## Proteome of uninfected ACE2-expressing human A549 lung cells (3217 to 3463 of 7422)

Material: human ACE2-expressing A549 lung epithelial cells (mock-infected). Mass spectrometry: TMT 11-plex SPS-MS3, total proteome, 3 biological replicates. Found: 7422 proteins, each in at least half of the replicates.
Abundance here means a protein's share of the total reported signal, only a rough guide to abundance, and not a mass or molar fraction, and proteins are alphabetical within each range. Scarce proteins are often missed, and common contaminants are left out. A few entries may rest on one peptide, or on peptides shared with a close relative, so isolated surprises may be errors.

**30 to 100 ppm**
AATF; ABTB3; ADPGK; AFG2A; AKAP8; AKT1S1; ALDOC; AMOT; AP3S1; APLP2; APOO; ARAF; ARFIP2; ARHGAP21; ARL6IP1; ARL6IP4; ARMCX3; ARPC4; ATG7; ATP2C1; ATP5F1D; ATP6V0D1; ATP6V1B1; BAG1; BCKDHB; BICD2; BID; C17orf75; CAMSAP2; CASP2.
CCDC137; CCDC50; CCDC86; CCPG1; CD70; CDKN2AIP; CHAMP1; CISD1; CNPY4; COL18A1; COMMD9; COPS8; COX7A2; CTSZ; CUTA; DAPK1; DCAF1; DCUN1D1; DDRGK1; DDX51; DHX57; DMD; DPP7; DPYSL4; ECD; EDC3; EEF2K; EIF2B5; EIF4EBP1; EMG1.
EPS15; ERGIC3; EXOC2; EXOSC2; EXOSC4; FAH; FAM91A1; FAM98B; FARS2; FGF2; FHIP2A; FIBP; FKBP7; FLRT3; FN3K; FPGT; FTH1; GLA; GLE1; GLYR1; GON7; GOSR1; GTF3C2; GTPBP6; HEATR3; HMGN3; HOMER3; HSPB8; HYPK; IFIT5.
IFT74; IFT81; IGF2BP2; IGSF3; INPP5K; INPPL1; INTS3; IPO8; ISCU; ISOC2; JAK1; KGD4; KPNA3; LEMD2; LPCAT2; LPGAT1; LRSAM1; LSM12; LSM5; LZIC; MAIP1; MAN1B1; MAN2A1; MDC1; MECP2; MIEN1; MIOS; MORF4L1; MRPL16; MRPL28.
MRPL53; MRPS12; MRPS15; MRPS18B; MRPS28; MRRF; MSRA; MTCH1; MTHFD2; MUC5B; MYD88; MYO9B; NCDN; NDUFA12; NDUFB6; NELFA; NF2; NOL7; NOP9; NPM3; NRP2; NUBP1; NUDT15; NUP58; OSBPL9; OXR1; PAAF1; PACSIN3; PARP14; PDCD2L.
PDE12; PDHX; PDPK1; PHACTR4; PLAU; PLP2; PLSCR1; PMS2; POLR2C; POLR2H; PPIL4; PPP4R2; PRKAB1; PRKRA; PRPSAP2; PRRC2B; PSMB9; PTCD1; PTP4A1; PUS1; Q6ZSR9 (Uncharacterized protein FLJ45252); QKI; RAB21; RALA; RAVER1; RBM34; RCOR1; RDH13; RHOB; RING1.
RNASEH2B; RNF13; RPRD1A; RPRD1B; RPRD2; RRAGB; RSL24D1; RTN3; SAMD9; SARG; SCO1; SEC24A; SEC61A1; SENP3; SLC12A9; SLC4A7; SLC7A11; SMAD3; SMAD5; SMARCA4; SMNDC1; SNAP23; SSU72; STK10; STK39; STRN; STXBP1; SUZ12; TAOK3; TASOR.
TBC1D8B; TCF25; TERF2; TEX264; TGFB2; THNSL1; TIMM13; TIMMDC1; TM9SF2; TMEM230; TMTC3; TNS1; TOM1L2; TOR1A; TP53I11; TRIP4; TXNDC9; UBAP1; UBE2R2; UBL4A; UHRF2; UNC119; USP11; USP3; VAC14; VKORC1L1; VPS52; WDR33; WDR45; WIPF2.
XRN1; YAP1; ZC2HC1A; ZCCHC8; ZDHHC5; ZFYVE26; ZRANB2.